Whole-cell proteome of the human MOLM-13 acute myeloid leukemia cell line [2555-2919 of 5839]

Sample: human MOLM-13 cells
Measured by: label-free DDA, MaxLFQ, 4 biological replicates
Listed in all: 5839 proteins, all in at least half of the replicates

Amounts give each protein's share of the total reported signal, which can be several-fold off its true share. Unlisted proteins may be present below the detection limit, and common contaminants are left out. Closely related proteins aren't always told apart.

| gene name | share (ppm) |
| --- | --- |
| PDCL3 | 42 |
| POLA1 | 42 |
| RBM34 | 42 |
| NCALD | 42 |
| LANCL1 | 42 |
| ATP6V0D1 | 42 |
| POFUT1 | 42 |
| PRKRA | 42 |
| YARS2 | 42 |
| PRPF38A | 42 |
| DDB2 | 42 |
| OSTC | 42 |
| ZC3H13 | 42 |
| MRPL19 | 42 |
| OS9 | 42 |
| CCDC88A | 42 |
| MAPKAPK3 | 42 |
| PCID2 | 42 |
| ARFIP1 | 42 |
| GLMN | 42 |
| ABR | 42 |
| DDX3Y | 42 |
| IGBP1 | 42 |
| EXOC7 | 42 |
| DHRS7 | 42 |
| ARPC1A | 42 |
| DCAF1 | 42 |
| PHRF1 | 42 |
| HOOK3 | 42 |
| STAMBP | 42 |
| ARHGAP25 | 42 |
| NSMAF | 42 |
| CTDSPL2 | 42 |
| ACSF3 | 42 |
| SMAP | 42 |
| PMM2 | 42 |
| JMJD1C | 42 |
| FAM136A | 42 |
| YME1L1 | 41 |
| MRPS25 | 41 |
| PSME3IP1 | 41 |
| ABRAXAS2 | 41 |
| RPRD1A | 41 |
| ANAPC1 | 41 |
| FRY | 41 |
| PHF6 | 41 |
| TELO2 | 41 |
| THOC6 | 41 |
| MTPAP | 41 |
| GID8 | 41 |
| EPB41L2 | 41 |
| RDX | 41 |
| POGZ | 41 |
| SBDS | 41 |
| TACC1 | 41 |
| DDX51 | 41 |
| MICOS13 | 41 |
| AATF | 41 |
| GGA2 | 41 |
| MPG | 41 |
| DHRS9 | 41 |
| PPWD1 | 41 |
| PCCA | 41 |
| SLFN11 | 41 |
| USP47 | 41 |
| CCDC93 | 41 |
| BABAM2 | 41 |
| ASAP1 | 41 |
| BCAP29 | 41 |
| MRPL53 | 41 |
| DGLUCY | 40 |
| ACAP1 | 40 |
| CCDC12 | 40 |
| PEX19/DCAF8 | 40 |
| NIP7 | 40 |
| NDUFAF1 | 40 |
| MRPS30 | 40 |
| EML3 | 40 |
| EXOSC9 | 40 |
| CHP1 | 40 |
| STUB1 | 40 |
| PIK3CG | 40 |
| PCF11 | 40 |
| DR1 | 40 |
| AP3S1 | 40 |
| GTPBP1 | 40 |
| MTA1 | 40 |
| PDLIM5 | 40 |
| APLP2 | 40 |
| ALDH5A1 | 40 |
| EPN1 | 40 |
| H6PD | 40 |
| NUMB | 40 |
| REEP6 | 40 |
| TRAM1 | 40 |
| QDPR | 40 |
| RTCA | 40 |
| PCNT | 40 |
| NELFCD | 40 |
| NUFIP2 | 40 |
| PRPF38B | 40 |
| TRA2A | 40 |
| ENY2 | 40 |
| NDUFB6 | 40 |
| WRNIP1 | 40 |
| VPS35L | 39 |
| CD99 | 39 |
| ZBTB7A | 39 |
| SNF8 | 39 |
| ZMYND8 | 39 |
| BABAM1 | 39 |
| NT5C | 39 |
| ANKFY1 | 39 |
| MGST2 | 39 |
| GPKOW | 39 |
| SPR | 39 |
| UCK2 | 39 |
| SASH3 | 39 |
| EDC3 | 39 |
| KEAP1 | 39 |
| VPS28 | 39 |
| EFL1 | 39 |
| UBE3C | 39 |
| AUP1 | 39 |
| LSM12 | 39 |
| NAPG | 39 |
| VIPAS39 | 39 |
| SREK1 | 39 |
| DTD1 | 39 |
| MRPS18A | 39 |
| ERGIC3 | 39 |
| ELP2 | 39 |
| PTPRE | 39 |
| CLASP1 | 39 |
| NOL10 | 39 |
| UBLCP1 | 39 |
| HACD3 | 39 |
| NDRG3 | 39 |
| CPNE2 | 39 |
| SLC4A1AP | 39 |
| PPAN | 39 |
| LIPA | 39 |
| IRF3 | 38 |
| MORF4L1 | 38 |
| CCDC51 | 38 |
| ARMC8 | 38 |
| PLBD2 | 38 |
| IFI35 | 38 |
| IL16 | 38 |
| ASF1A | 38 |
| CENPB | 38 |
| EML2 | 38 |
| GPCPD1 | 38 |
| RABEP1 | 38 |
| RNF126 | 38 |
| STAM | 38 |
| MRPS10 | 38 |
| PBK | 38 |
| TIMM10 | 38 |
| DSTN | 38 |
| IRAK4 | 38 |
| REXO2 | 38 |
| SMC5 | 38 |
| BDH1 | 38 |
| RNASEH2C | 38 |
| DUSP23 | 38 |
| PAK1IP1 | 38 |
| TNS3 | 38 |
| AKAP8L | 38 |
| FRG1 | 37 |
| MRPL14 | 37 |
| ADD3 | 37 |
| GMPPA | 37 |
| RNGTT | 37 |
| USP34 | 37 |
| PSMB9 | 37 |
| NCF4 | 37 |
| RASSF2 | 37 |
| SDAD1 | 37 |
| PRRC1 | 37 |
| TACO1 | 37 |
| AARSD1 | 37 |
| SBNO1 | 37 |
| INTS5 | 37 |
| TRIM33 | 37 |
| ZMYM2 | 37 |
| HSF1 | 37 |
| EGLN1 | 37 |
| AK4 | 37 |
| PLD3 | 37 |
| MAVS | 37 |
| RING1 | 37 |
| CT45A10 | 37 |
| AACS | 37 |
| GOPC | 37 |
| JUND | 37 |
| HIBADH | 37 |
| SSU72 | 37 |
| PPP1R2/PPP1R2B | 37 |
| FAR1 | 37 |
| TRIP13 | 37 |
| SLC25A19 | 37 |
| BLM | 37 |
| MRPS18B | 37 |
| SPI1 | 37 |
| GALNT1 | 37 |
| WDR70 | 37 |
| UTP3 | 37 |
| TRIM21 | 37 |
| HERC2 | 37 |
| ARFGAP1 | 37 |
| VPS16 | 36 |
| AMPD2 | 36 |
| USP8 | 36 |
| SUZ12 | 36 |
| NDC80 | 36 |
| RTF2 | 36 |
| AP2S1 | 36 |
| EED | 36 |
| NARS2 | 36 |
| PAAF1 | 36 |
| NOP9 | 36 |
| CCDC43 | 36 |
| DHX29 | 36 |
| TRAPPC3 | 36 |
| GCA | 36 |
| C2CD5 | 36 |
| PLEKHO2 | 36 |
| C19orf53 | 36 |
| COQ8A | 36 |
| FUCA2 | 36 |
| TNKS1BP1 | 36 |
| GSDMD | 36 |
| CTBP2 | 36 |
| HACL1 | 36 |
| RALB | 36 |
| MBLAC2 | 36 |
| TM9SF4 | 36 |
| SLC4A2 | 36 |
| TRMT1L | 36 |
| WDR46 | 36 |
| AKAP9 | 36 |
| RDH11 | 36 |
| S100A10 | 36 |
| UBAP2 | 36 |
| UBE4B | 36 |
| HAGH | 36 |
| DNAJC5 | 36 |
| NHLRC2 | 36 |
| AKAP1 | 36 |
| KBTBD11 | 36 |
| MRPL9 | 36 |
| NCAPD3 | 36 |
| RNASE3 | 35 |
| ARHGAP30 | 35 |
| UTP23 | 35 |
| ISY1 | 35 |
| HMG20A | 35 |
| GCLM | 35 |
| TMEM33 | 35 |
| MGAT2 | 35 |
| NDUFAF7 | 35 |
| RABL6 | 35 |
| ADPRS | 35 |
| GDE1 | 35 |
| STK24 | 35 |
| CHMP1A | 35 |
| DDX10 | 35 |
| BRK1 | 35 |
| ELMO2 | 35 |
| NUDCD2 | 35 |
| UBXN4 | 35 |
| PTRH2 | 35 |
| CASP4 | 35 |
| TEX264 | 35 |
| MAP7D1 | 35 |
| KIF13B | 35 |
| PELO | 35 |
| MRPL58 | 35 |
| MRPL50 | 35 |
| TAPBPL | 35 |
| MRPL3 | 35 |
| RBM42 | 35 |
| LILRB4 | 35 |
| IRGQ | 35 |
| SEC24A | 35 |
| CTNNA1 | 35 |
| SPG21 | 35 |
| PPCS | 35 |
| MVK | 35 |
| NEDD8 | 35 |
| NBEAL2 | 35 |
| GTF2E2 | 35 |
| CHCHD2/CHCHD2P9 | 35 |
| GSK3B | 35 |
| GLRX5 | 34 |
| NUDT2 | 34 |
| NAA25 | 34 |
| PAG1 | 34 |
| NUSAP1 | 34 |
| MAIP1 | 34 |
| ZNF451 | 34 |
| DRAP1 | 34 |
| ATF1 | 34 |
| GOLIM4 | 34 |
| MRPL47 | 34 |
| MRPL4 | 34 |
| NGDN | 34 |
| OVCA2 | 34 |
| NOL7 | 34 |
| DNAJC10 | 34 |
| MRPL17 | 34 |
| DIMT1 | 34 |
| NIF3L1 | 34 |
| NSUN5 | 34 |
| WIZ | 34 |
| PTPN23 | 34 |
| HECTD1 | 34 |
| GNAQ | 34 |
| UBR2 | 34 |
| PSMG1 | 34 |
| FUCA1 | 34 |
| INPPL1 | 34 |
| TUBB2B | 34 |
| COG5 | 34 |
| CGGBP1 | 34 |
| GBA1 | 34 |
| NDRG2 | 34 |
| DHX8 | 34 |
| ITSN2 | 34 |
| USP19 | 34 |
| DBT | 34 |
| HEATR3 | 33 |
| LZTFL1 | 33 |
| VPS33B | 33 |
| NDUFA2 | 33 |
| MRRF | 33 |
| BNIP1 | 33 |
| GNE | 33 |
| CHMP2A | 33 |
| POMP | 33 |
| ORC2 | 33 |
| DHPS | 33 |
| SLC25A12 | 33 |
| EHHADH | 33 |
| PAK1 | 33 |
| COQ5 | 33 |
| LYRM7 | 33 |
| ABHD16A | 33 |
| NAGK | 33 |
| MAP4K4 | 33 |
| GMPR2 | 33 |
| AAK1 | 33 |
| MYLK | 33 |
| MRPS35 | 33 |
| EXOSC7 | 33 |
| CAMK2G | 33 |
| NOL9 | 33 |
| MOB3A | 33 |
| MROH1 | 33 |
| IRF8 | 33 |
| ATP6V0A2 | 33 |
| LAMTOR3 | 33 |
| SLC2A1 | 33 |
| CNOT3 | 33 |